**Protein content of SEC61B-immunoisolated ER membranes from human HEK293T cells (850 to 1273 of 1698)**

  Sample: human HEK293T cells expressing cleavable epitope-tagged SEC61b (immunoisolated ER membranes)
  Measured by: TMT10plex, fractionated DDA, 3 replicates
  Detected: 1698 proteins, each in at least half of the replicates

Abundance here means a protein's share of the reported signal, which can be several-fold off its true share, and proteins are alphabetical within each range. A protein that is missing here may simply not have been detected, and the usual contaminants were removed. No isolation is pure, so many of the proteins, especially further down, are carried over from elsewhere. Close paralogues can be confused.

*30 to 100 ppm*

  ABCA2
  ABHD6
  ACP2
  ACTR3B
  ACY1
  ADAM9
  ADCY3
  ADCY6
  ADCY9
  ADD2
  ADD3
  ADGRL2
  AFG2B
  AIG1
  AKAP11
  ALDH1L2
  ALG11
  ALG14
  AMBRA1
  ARHGEF12
  ARL2
  ARMT1
  ARPC5L
  ATP11C
  ATPAF1
  B3GAT3
  BBS2
  BCLAF3
  C1orf52
  CCDC136
  CCDC6
  CD151
  CD47
  CDC123
  CDC16
  CDC42EP4
  CGRRF1
  CHAF1B
  CHMP4B
  CHST14
  CHSY1
  CHTF18
  CHTOP
  CIZ1
  CLCN7
  CLMN
  CNNM2
  CNNM4
  COG4
  COLEC12
  CPPED1
  CST3
  CUL7
  CYBRD1
  DAG1
  DCAF12
  DCTN5
  DHX33
  DHX35
  DIPK2A
  DNAJB6
  DNAJC25
  DNASE2
  DNM3
  DSC2
  EGFR
  EHBP1
  EHHADH
  EHMT2
  EIF2AK3
  EIF3M
  EMC4
  ERGIC2
  EXOC3
  EXOSC7
  FAM241A
  FAM3C
  FANCE
  FN3KRP
  FRA10AC1
  FRAS1
  FUNDC2
  GAA
  GCAT
  GGH
  GINM1
  GINS4
  GNPTAB
  GOLM2
  GPC1
  GPC6
  GPR89A
  GRAMD1A
  GRK6
  HEATR6
  HECTD3
  HERPUD1
  HEXB
  HIP1R
  HMGN5
  HSPB1
  IFNGR1
  INSR
  INTS4
  ITPRIP
  JUP
  KIAA1671
  LONP2
  LPGAT1
  LRIG1
  LRP11
  LRRC8A
  LTN1
  MAN1A1
  MAN1B1
  MAN2A1
  MARCHF5
  MAVS
  MBOAT2
  MERTK
  METTL9
  MFSD10
  MFSD8
  MINK1
  MKRN2
  MOSPD2
  MOXD1
  MPHOSPH9
  MTRR
  MXRA7
  MYEF2
  NAXE
  NCAM1
  NDE1
  NDUFA13
  NEDD4
  NHERF1
  NOL7
  NOTCH3
  NPC1
  NSD1
  NUDT9
  NUMB
  NUP58
  PAG1
  PALLD
  PALM
  PARP16
  PBK
  PCK2
  PCNX3
  PCYOX1L
  PEX13
  PIGA
  PJA1
  PLXNA3
  PLXNB2
  POGLUT1
  POLR3E
  POM121
  POMK
  PPP4R1
  PRR11
  PSME3IP1
  R3HDM1
  RAB3GAP1
  RAC1
  RADIL
  RALBP1
  RAP2B
  RAP2C
  RASSF1
  RCE1
  RCL1
  REXO2
  RHOT2
  RNF145
  RNF170
  RPF1
  SACS
  SARS2
  SCAF11
  SCARF2
  SCD5
  SDCBP
  SDF2
  SDK2
  SEC24C
  SEH1L
  SEMA3D
  SEPTIN5
  SLC12A4
  SLC12A7
  SLC16A10
  SLC19A1
  SLC20A1
  SLC26A6
  SLC35B2
  SLC41A3
  SLC4A2
  SLC4A7
  SLC9A7
  SLCO4A1
  SNAP29
  SNAP47
  SREBF2
  STARD3NL
  STK24
  STK3
  SUMF2
  SYAP1
  TBC1D15
  TBC1D20
  TFE3
  TGFB1
  THOC3
  TIMP1
  TMCC2
  TMCO3
  TMEM106B
  TMEM115
  TMEM164
  TMEM209
  TMEM9B
  TMX4
  TNIK
  TRABD
  TRAF7
  TRMT2A
  TRMT61A
  TRPM7
  TXNDC11
  TYRO3
  TYW1
  UBIAD1
  UBR5
  UBXN1
  UGT8
  USE1
  USP19
  USP20
  UXS1
  VANGL1
  WDR77
  WRNIP1
  XXYLT1
  ZFYVE16
  ZNF354A
  ZNF354B
  ZNFX1

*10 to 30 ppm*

  ACSL1
  ADI1
  AGAP3
  AGPAT3
  AKT1S1
  ANKRD28
  ANKRD49
  ANTXR1
  ANXA1
  ARHGDIA
  ATF6B
  ATP9A
  ATP9B
  BCORL1
  BLZF1
  BORCS5
  BRD1
  C1orf21
  C2CD2L
  CARM1
  CCDC85C
  CD109
  CDC23
  CDS2
  CISD1
  CKAP2L
  CLSTN3
  CNST
  CNTNAP1
  COL4A2
  CROT
  CTNNB1
  CTSB
  CYP4F22
  DCBLD1
  DDAH2
  DECR1
  DNAJB2
  DNAJC14
  DPY19L3
  DPY19L4
  ECT2
  EGFL7
  ENPP4
  EPHA2
  EPS8
  ERAP1
  EXOC2
  FAM20B
  FAM8A1
  FGFR1OP2
  FLRT3
  FLVCR1
  GBA2
  GET3
  GGA1
  GIPC1
  GIT1
  GLCE
  GMPR2
  GPD1L
  GRAMD4
  GTF2B
  GTF3C4
  HAUS6
  HS6ST2
  IGSF3
  IL27RA
  INPP5K
  INPPL1
  INTS11
  ITGA1
  ITGB1BP1
  JMY
  KCT2
  KDM4B
  KDM4C
  KDM5A
  KIAA1549
  KIF1A
  KLRG2
  LACTB2
  LIPA
  LSR
  MANEA
  MAP1LC3B2
  MED6
  MEGF8
  METTL16
  MGAT4B
  MICAL2
  MLYCD
  MOB1B
  MRPL21
  N4BP1
  NAGLU
  NHERF2
  NOPCHAP1
  NXPH4
  OSBPL10
  P3H4
  PAM
  PCDH9
  PCDHGA11
  PEPD
  PFKFB2
  PHACTR2
  PIGO
  PIK3R4
  PLA2G4A
  PLTP
  POLA2
  PRKCA
  PTPRJ
  PTPRU
  QDPR
  QSOX1
  RAB31
  RAB32
  RAC3
  RACGAP1
  RAF1
  RANBP9
  REEP3
  RIPK4
  RMDN3
  ROBO2
  ROR1
  SCPEP1
  SDC4
  SEC24A
  SETD1A
  SHQ1
  SIK2
  SIPA1L1
  SLC27A2
  SLC27A3
  SLC30A1
  SLC38A2
  SLC6A8
  SLC7A1
  SLC7A2
  SLC7A6
  SNX13
  SPARC
  SPPL2B
  STRIP1
  SUMF1
  SUN2
  TAF6
  TCHP
  THG1L
  THOC1
  THUMPD3
  TIGAR
  TMEM131
  TOR1B
  TUBGCP3
  TUBGCP4
  TXN2
  UBE2J1
  UNC5C
  URI1
  USP22
  VPS26B
  VPS33A
  VTI1B
  WDCP
  WDR83
  YJU2B
  ZDHHC17
  ZNF346
  ZNF503
  ZNF687